== PHF23 – PHD finger protein 23 in Homo sapiens (entries 1 to 173 of 347) ==

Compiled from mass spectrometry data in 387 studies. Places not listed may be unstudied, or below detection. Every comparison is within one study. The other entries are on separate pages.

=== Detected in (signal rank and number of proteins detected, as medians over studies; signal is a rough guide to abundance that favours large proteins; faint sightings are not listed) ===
• HCT-15 cells [#1100 of 5900 (2 studies, 880 to 1300)]
• NCI-H23 cells [#1800 of 5400 (2 studies, 1500 to 2100)]
• CD4+ T cells [#2300 of 7700 (2 studies, 2100 to 2600)]
• prostate cancer cells [#2700 of 9600 (1 study)]
• A2780 cells [#2500 of 7300 (3 studies, 1800 to 3600)]
• Flp-In T-REx 293 cells [#2600 of 8300 (1 study)]
• IMR-90 cells [#2600 of 7500 (1 study)]
• K029A cells [#2400 of 6300 (1 study)]
• hESC-derived organoids [#2500 of 7200 (1 study)]
• neural progenitor cells [#2600 of 7300 (3 studies, 2400 to 3200)]
• neural stem cells [#2900 of 8400 (2 studies, 2700 to 3200)]
• embryoid bodies [#2700 of 7200 (1 study)]
• NCI-H660 cells [#3100 of 9500 (1 study)]
• cancer cell lines [#2800 of 7300 (1 study)]
• hTERT RPE-1 cells [#2900 of 7800 (2 studies, 1700 to 4200)]
• iPSC-derived midbrain progenitor cells [#2800 of 6700 (1 study)]
• Kasumi-1 cells [#2300 of 4500 (1 study)]
• SH-SY5Y cells [#3000 of 7500 (12 studies, middle half 2300 to 3500)]
• MFM223 and MDA-MB-231 cells [#2900 of 6900 (1 study)]
• U2OS cells [#3000 of 7500 (8 studies, middle half 2500 to 3800)]
• BT-474 cells [#2700 of 6100 (3 studies, 2600 to 3800)]
• breast tumor [#2400 of 4700 (2 studies, 2100 to 2700)]
• SW620 cells [#2900 of 6800 (3 studies, 2600 to 3400)]
• pluripotent stem cells [#2600 of 5600 (1 study)]
• BT-20 cells [#3200 of 8100 (1 study)]
• lymphoma cell lines [#3400 of 9100 (1 study)]
• KURAMOCHI cells [#2500 of 5100 (1 study)]
• KM12 cells [#2600 of 5500 (2 studies, 2500 to 2700)]
• lentoid bodies [#3300 of 8700 (1 study)]
• 1321N1 cells [#3800 of 11000 (1 study)]
• double-positive cells [#2800 of 5800 (1 study)]
• HK-2 cells (Homo sapiens with Severe acute respiratory syndrome coronavirus 2) [#2400 of 4300 (1 study)]
• DU145 cells [#2900 of 6200 (2 studies, 2600 to 3100)]
• giant cell tumor of bone cells [#3100 of 7000 (1 study)]
• neurons [#2800 of 5800 (1 study)]
• liver sinusoidal endothelial cells [#3100 of 6800 (1 study)]
• MCF-7 cells [#3100 of 6700 (14 studies, middle half 2800 to 3800)]
• HepG2 cells [#3400 of 7900 (10 studies, middle half 3000 to 4000)]
• AC16 cells (Homo sapiens with Severe acute respiratory syndrome coronavirus 2) [#2500 of 4400 (1 study)]
• DLD-1 cells [#3600 of 8900 (3 studies, 3100 to 5500)]
• OCI-AML3 cells [#2500 of 4300 (1 study)]
• HT-1080 cells [#3600 of 8500 (2 studies, 3400 to 3700)]
• OPM-2 cells [#3500 of 8100 (1 study)]
• OCI-Ly1 cells [#3400 of 7900 (1 study)]
• RC-K8 cells [#3400 of 7800 (1 study)]
• Burkitt lymphoma tumor [#2700 of 4900 (1 study)]
• 22Rv1 cells [#3000 of 6000 (3 studies, 1900 to 4100)]
• brain organoids (Homo sapiens with Oropouche virus) [#2800 of 5200 (1 study)]
• HMC3 cells [#3500 of 8100 (2 studies, 3300 to 3800)]
• MV4-11 cells [#3600 of 8400 (2 studies, 3100 to 4100)]
• Flp-In 293 cells [#3500 of 7700 (1 study)]
• intermediate monocytes [#2500 of 4100 (1 study)]
• umbilical vein endothelial cells [#3200 of 6500 (1 study)]
• SUM159PT cells [#3200 of 6400 (3 studies, 2400 to 4400)]
• A375 cells [#3200 of 6400 (8 studies, middle half 2200 to 3500)]
• EA.hy926 cells [#3600 of 7900 (2 studies, 3200 to 4000)]
• KM12L4a cells [#3000 of 5600 (1 study)]
• trophectoderm-like cells [#3800 of 8600 (1 study)]
• iPSC-derived dopaminergic neurons [#3800 of 8800 (1 study)]
• osteosarcoma cells [#3400 of 7100 (1 study)]
• embryonic stem cells [#3500 of 7200 (5 studies, 2200 to 3800)]
• OCI-AML2 cells [#2700 of 4400 (1 study)]
• KM12SM cells [#3400 of 6700 (1 study)]
• colon cancer cells [#3200 of 6100 (1 study)]
• HEK293T cells [#3500 of 7300 (16 studies, middle half 2300 to 4000)]
• ES-2 cells [#2900 of 4800 (1 study)]
• SEM cells [#3700 of 8100 (1 study)]
• KYSE-270 cells [#3800 of 8300 (1 study)]
• T24 cells [#3700 of 7700 (2 studies)]
• induced pluripotent stem cells [#3700 of 7800 (12 studies, middle half 3300 to 4000)]
• SiHa cells (Homo sapiens with Human papillomavirus type 16) [#2600 of 3900 (1 study)]
• THP-1 cells [#3400 of 6400 (3 studies, 920 to 4400)]
• AC16 cells [#3400 of 6500 (2 studies, 2500 to 4300)]
• IGROV1 cells [#3100 of 5200 (1 study)]
• T cells [#3000 of 4700 (2 studies, 2500 to 3400)]
• NB1 cells [#3900 of 8300 (2 studies, 3800 to 4100)]
• H9 embryonic stem cells [#2900 of 4600 (1 study)]
• BeWo b30 cells [#2700 of 4000 (1 study)]
• HEK293A cells [#2900 of 4400 (1 study)]
• H460 cells [#3500 of 6500 (1 study)]
• LNCaP cells [#3600 of 6700 (3 studies, 3100 to 3900)]
• A549 cells [#3800 of 7500 (11 studies, middle half 3600 to 4400)]
• stem cell-derived cerebral organoids [#3300 of 5600 (1 study)]
• iPSC-derived astrocytes [#3700 of 6900 (2 studies, 3400 to 3900)]
• GSC456 glioblastoma stem cells [#3700 of 7000 (1 study)]
• HEK293 Flp-In cells [#4100 of 8400 (1 study)]
• melanoma cells [#3800 of 7400 (1 study)]
• iPSC-derived neurons [#3800 of 7500 (4 studies, 2300 to 5100)]
• HCT116 cells [#3600 of 6700 (17 studies, middle half 3300 to 3800)]
• SK-MEL-28 cells [#4600 of 11000 (1 study)]
• HT-29 cells [#4100 of 8300 (4 studies, 2500 to 5000)]
• mammary epithelial and breast cancer cell lines [#2900 of 4300 (1 study)]
• SW480 cells [#3700 of 6900 (5 studies, 3100 to 5400)]
• MOLT-4 cells [#3200 of 5000 (1 study)]
• MEL202 R625G-DEG cells [#4000 of 7900 (1 study)]
• Hep3B2.1-7 cells [#3600 of 6600 (1 study)]
• AML cells [#3700 of 6600 (1 study)]
• HUVEC [#4200 of 8500 (3 studies, 3600 to 4600)]
• SU.86.86 cells [#4100 of 7900 (1 study)]
• DAOY cells [#3800 of 7000 (1 study)]
• H1299 cells [#3500 of 5900 (2 studies, 2800 to 4200)]
• telencephalic organoids [#3500 of 5900 (1 study)]
• LX-2 cells [#3900 of 7300 (2 studies, 3700 to 4200)]
• tumor pericytes [#3400 of 5600 (1 study)]
• Hs 578T cells [#3400 of 5500 (1 study)]
• iPSC-derived cardiomyocyte differentiation culture [#3000 of 4400 (1 study)]
• MCF7 and T47D cells [#4000 of 7400 (1 study)]
• NT2-D1 cells [#3200 of 4800 (1 study)]
• OVCAR-3 cells [#4300 of 8700 (2 studies, 4300 to 4400)]
• A375R cells [#3500 of 5600 (1 study)]
• EBC-1 cells [#3900 of 7100 (1 study)]
• stem cell-derived islets [#3200 of 4700 (1 study)]
• HEK293 cells [#3900 of 7100 (24 studies, middle half 3100 to 4400)]
• NCI-H292 cells [#3600 of 6000 (1 study)]
• NCI-H1975 cells [#4200 of 7900 (1 study)]
• PANC-1 cells [#4100 of 7800 (3 studies, 3600 to 4600)]
• MEG-01 cells [#4000 of 7300 (2 studies, 3600 to 4400)]
• K562 cells [#4100 of 7600 (10 studies, middle half 2800 to 4400)]
• LP-1 cells [#4300 of 8100 (1 study)]
• fibroblasts [#4100 of 7600 (1 study)]
• SK-N-SH cells (Homo sapiens with Severe acute respiratory syndrome coronavirus 2) [#3200 of 4600 (1 study)]
• mobilized peripheral blood CD34+ cells [#4400 of 8300 (1 study)]
• KM12C cells [#3900 of 6800 (1 study)]
• H441 cells [#4200 of 7700 (2 studies, 3900 to 4500)]
• TIG-3 cells [#3900 of 6700 (1 study)]
• A549-ACE2 cells [#3600 of 5700 (1 study)]
• SK-MEL-2 cells [#3900 of 6600 (1 study)]
• SK-N-BE(2) cells [#4000 of 6800 (2 studies, 3900 to 4000)]
• NCI-H2030 cells [#3800 of 6200 (1 study)]
• 1BR3-hTERT cells [#4100 of 7400 (1 study)]
• A549-ACE2 cells (Homo sapiens with Severe acute respiratory syndrome coronavirus 2) [#3600 of 5700 (1 study)]
• choroid plexus organoids [#3800 of 6300 (1 study)]
• RKO cells [#4100 of 7000 (3 studies, 3000 to 4600)]
• MDA-MB-468 cells [#4500 of 8800 (2 studies, 4500 to 4600)]
• OV231 cells [#4100 of 7200 (1 study)]
• osteoblasts [#4100 of 7100 (1 study)]
• HAP1 cells [#4100 of 7200 (8 studies, middle half 3300 to 4600)]
• H4 cells [#3500 of 5100 (1 study)]
• cerebral organoids [#4100 of 7200 (4 studies, 2800 to 4500)]
• NALM-6 cells [#4400 of 8100 (1 study)]
• T-REx-293 cells [#4600 of 8900 (1 study)]
• bone marrow mesenchymal stem cells [#4100 of 7100 (1 study)]
• tumor [#3900 of 6200 (1 study)]
• WM239A cells [#4100 of 7200 (1 study)]
• skin tumor [#4000 of 6500 (1 study)]
• iPSC-derived neural cells [#4500 of 8300 (1 study)]
• VL-17A cells [#3900 of 6100 (1 study)]
• PSN1 cells [#4600 of 8900 (1 study)]
• endothelial colony forming cells [#4500 of 8300 (1 study)]
• EGI-1 cells [#3800 of 5800 (1 study)]
• gastric cancer cell lines [#4300 of 7500 (1 study)]
• SK-MEL-147 cells [#4400 of 8000 (1 study)]
• BT-549 cells [#4100 of 7000 (3 studies, 3100 to 4300)]
• Huh7 cells [#4300 of 7600 (7 studies, 3100 to 5000)]
• PC-3 cells [#4500 of 8300 (2 studies, 4400 to 4600)]
• LM2 cells [#4300 of 7400 (1 study)]
• mesenchymal stem cells [#3900 of 6300 (1 study)]
• Ishikawa cells [#4100 of 6800 (1 study)]
• MIA PaCa-2 cells [#4000 of 6500 (6 studies, 76 to 4800)]
• Jurkat cells [#4300 of 7500 (7 studies, 2900 to 5400)]
• leukemic stem/progenitor cells [#4400 of 7800 (1 study)]
• HEL cells [#3700 of 5500 (1 study)]
• SW1990 cells [#4200 of 7000 (1 study)]
• granulosa cells [#3800 of 5700 (1 study)]
• naive T cells [#3700 of 5400 (1 study)]
• T47D cells [#3900 of 5900 (3 studies, 2900 to 4500)]
• glioma stem cells [#4700 of 8500 (2 studies, 3000 to 6400)]
• induced neurons [#4600 of 8100 (2 studies, 2900 to 6400)]
• NCI-H1568 cells [#4400 of 7200 (1 study)]
• TEX cells [#4300 of 6800 (1 study)]
• glioblastoma cells [#4400 of 7200 (1 study)]
• LS180 cells [#5500 of 11000 (1 study)]
• peripheral blood mononuclear cells [#4200 of 6300 (3 studies, 3500 to 4400)]